== SAUSA300_1018 SCP-like extracellular protein, Staphylococcus aureus ==

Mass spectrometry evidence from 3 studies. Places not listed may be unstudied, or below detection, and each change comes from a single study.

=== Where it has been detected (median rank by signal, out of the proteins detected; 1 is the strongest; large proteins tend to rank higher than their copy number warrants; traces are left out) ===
- cultured cells [no. 1000 of 1600 (2 studies, 770 to 1200)]

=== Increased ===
- Staphylococcus aureus USA300 Lac (JE2) cells | 6 µM L15 (5 h) vs DMSO | 2.8× (n=4)
- Staphylococcus aureus USA300 JE2 cultures in BHI broth | cefazolin (16 µg/mL) vs untreated | 2.5× (n=3)
- Staphylococcus aureus JE2 (MRSA) cultures grown on agar | growth in milk vs growth on BHI | 9.7× (n=5)
- Staphylococcus aureus JE2 (MRSA) cultures grown on agar | growth in milk vs growth on bovine serum | 13× (n=5)